**APZ42_021643 – Splicing factor 3A subunit in Daphnia magna [A0A0P5Y8Q8]**

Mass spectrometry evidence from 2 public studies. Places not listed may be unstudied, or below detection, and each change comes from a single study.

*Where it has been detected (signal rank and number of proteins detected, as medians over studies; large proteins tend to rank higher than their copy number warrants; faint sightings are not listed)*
gut: #1700 of 5000 (1 study)
whole organism: #1400 of 2300 (1 study)
whole body: #2000 of 4400 (1 study)